# Ribosomal Protein, Large subunit (rpl-34), Caenorhabditis elegans [A3QMC5]

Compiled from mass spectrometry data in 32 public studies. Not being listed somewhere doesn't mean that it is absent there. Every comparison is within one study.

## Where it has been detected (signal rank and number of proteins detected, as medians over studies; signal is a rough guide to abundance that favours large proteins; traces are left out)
• adult worm  rank 50 of 2100 (1 study)
• whole body  rank 79 of 4700 (7 studies, 17 to 720)
• gonad  rank 92 of 2500 (1 study)
• whole organism  rank 120 of 4100 (6 studies, 44 to 210)
• embryo  rank 120 of 1900 (1 study)
• larva  rank 160 of 3300 (1 study)
• whole animal  rank 200 of 4700 (4 studies, 82 to 1100)
• intestine  rank 130 of 2100 (1 study)
• germline  rank 79 of 720 (1 study)
• L4 larva  rank 130 of 1700 (1 study)
• whole worm  rank 130 of 1400 (1 study)
• young adult  rank 330 of 4900 (3 studies, 260 to 730)
• dauer larva  rank 370 of 3100 (1 study)

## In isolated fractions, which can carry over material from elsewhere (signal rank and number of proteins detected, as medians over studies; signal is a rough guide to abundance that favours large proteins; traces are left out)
• whole animal, polysomes  rank 93 of 2900 (1 study)
• whole animal, insoluble fraction  rank 150 of 3900 (1 study)
• whole-animal lysate, insoluble fraction  rank 130 of 2700 (1 study)
• whole-animal lysate, soluble fraction  rank 220 of 4000 (1 study)
• larva, soluble fraction  rank 120 of 790 (1 study)

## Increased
• whole daf-2(e1370) mutant Caenorhabditis elegans larvae; L3 larvae (exiting dauer) vs dauer larvae: 3.5x (n=3)
• insoluble fraction of lysate from non-synchronized hsp-17 deletion Caenorhabditis elegans heated at 37 °C; added Hsp16.2 vs no added chaperone: 3.9x (n=4)

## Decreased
• single whole adult Caenorhabditis elegans worms; adult day 10 vs adult day 1: 4.5x (n=10)
• single whole adult Caenorhabditis elegans worms; adult day 5 vs adult day 1: 4x (n=11)
• whole L1 larvae of Caenorhabditis elegans (wild type N2); UV-B (60 mJ/cm2, 6 h) vs mock treatment: 1.9x (n=5)
• whole L1 larvae of Caenorhabditis elegans lin-52(n771) mutants; UV-B (60 mJ/cm2, 6 h) vs mock treatment: 1.6x (n=5)
• insoluble fraction of lysate from non-synchronized hsp-17 deletion Caenorhabditis elegans heated at 37 °C; added Sip1 vs no added chaperone: 1.8x (n=4)
• whole adult C. elegans worms; day 5 vs day 1 of adulthood, wild type: 4.4x (n=4)
• whole adult C. elegans worms; day 15 vs day 1 of adulthood, wild type: 5.3x (n=4)
• whole adult Caenorhabditis elegans worms fed E. coli HT115; adult day 12 vs adult day 2, both control RNAi: 2x (n=5)

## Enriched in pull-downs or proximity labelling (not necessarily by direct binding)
• streptavidin pull-downs from whole-worm lysates of Caenorhabditis elegans; SUTU-7::TurboID pull-down vs rab-3 promoter TurboID control pull-down: 4.3x (n=3)